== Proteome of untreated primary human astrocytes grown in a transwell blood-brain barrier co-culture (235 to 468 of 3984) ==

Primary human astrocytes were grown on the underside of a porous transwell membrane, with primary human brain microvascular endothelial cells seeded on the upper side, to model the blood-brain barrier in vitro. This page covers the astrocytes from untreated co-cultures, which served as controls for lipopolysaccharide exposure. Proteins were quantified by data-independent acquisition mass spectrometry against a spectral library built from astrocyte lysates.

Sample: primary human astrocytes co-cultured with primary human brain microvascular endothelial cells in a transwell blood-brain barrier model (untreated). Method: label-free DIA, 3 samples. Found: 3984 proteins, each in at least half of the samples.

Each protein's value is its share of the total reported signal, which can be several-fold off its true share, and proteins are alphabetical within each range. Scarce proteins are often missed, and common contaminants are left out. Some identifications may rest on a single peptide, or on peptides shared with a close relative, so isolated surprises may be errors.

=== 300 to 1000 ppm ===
ADH5
AHNAK
AK3
AKAP12
AKR1B1
AKR1E2
ALDOC
ANP32A
APMAP
ARCN1
ARF4
ARHGDIA
ARL6IP5
ARPC1A
ARPC2
ARPC3
ATIC
ATP5F1C
ATP5F1E/ATP5F1EP2
ATP5MF
ATP5PD
BASP1
BSG
CALM1/CALM2/CALM3
CANX
CAP2
CAPN1
CAPZA2
CAPZB
CCT5
CCT6A
CCT7
CD151
CDC42
CLIC4
CLTA
CMPK1
CNDP2
CNN2
CNN3
COL1A1
COPA
COPB2
COX7A2
CTTN
CUTA
DAD1
DARS1
DBN1
DCTN2
DDT
DDX39A
DDX3X
DDX5
DHX9
DLST
DYNC1H1
EDIL3
EEF1B2
EIF2S1
EIF3C
EIF4G1
EIF5A
EIF6
ELAVL1
ETFB
FASN
FBXL2
FKBP10
FKBP1A
FKBP9
FUBP1
GDI1
GLO1
GNA13
GNAI2
GNB2
GNS
GOT2
H1-4/H1-3/H1-2
H1-5
H2AC21
HADHA
HADHB
HARS1
HDLBP
HINT1
HK1
HMGB1
HNRNPA1
HNRNPD
HNRNPH1
HNRNPM
HSPA4
HYOU1
ILF3
IQGAP1
ITGA2
KHSRP
KPNB1
KRT19
LAMP2
LASP1
LGALS3
LIMA1
LMAN2
LRPPRC
LRRC59
MAP1LC3B2/MAP1LC3B
MAP4
MBOAT7
MDH1
MFGE8
MT-CO2
MTHFD1
MVP
MYOF
NAP1L1
NARS1
NONO
NPTN
NT5E
NUTF2
OCIAD2
PA2G4
PAFAH1B2
PAICS
PALLD
PARK7
PCBP1
PDLIM4
PDLIM5
PDLIM7
PFKP
PFN2
PGLS
PHGDH
PLEKHS1
PLIN3
POLD1
PPA1
PPIC
PPP1CA
PPP2CA
PPP2R1A
PRDX4
PRDX5
PRKCSH
PSAP
PSMA1
PSMA4
PSMB1
PSMB6
PSMC1
PSMC2
PSME3
PTGES3
RAB1B
RAB35
RAB6A
RAD23B
RAP1B
RCN1
RHOA
RHOC
RPL10
RPL11
RPL17
RPL18A
RPL23A
RPL27
RPL34
RPL35A
RPL36
RPL36AL
RPL38
RPL7A
RPLP1
RPN2
RPS10
RPS11
RPS27L
RPS7
RRBP1
RUVBL2
S100A10
SARS1
SCARB2
SEC22B
SEC61B
SEPTIN2
SEPTIN9
SET
SFPQ
SFXN1
SHMT2
SLC25A6
SLC2A1
SND1
SNRPD2
SNRPD3
SPTAN1
SPTBN1
SRI
SRM
SRSF2/SRSF8
SRSF6
SSBP1
SSR4
ST13
STMN1
STT3A
SUMO3/SUMO2/SUMO4
TALDO1
TARS1
TGM2
THBS1
TPM3
TRIM28
TRMT2A
TUBA1C
TXNDC17
TXNDC5
UBE2D3/UBE2D2
UBE2V1
UQCRC1
USP5
VARS1
VAT1
VDAC3
VKORC1
VPS35
XRCC5
ZYX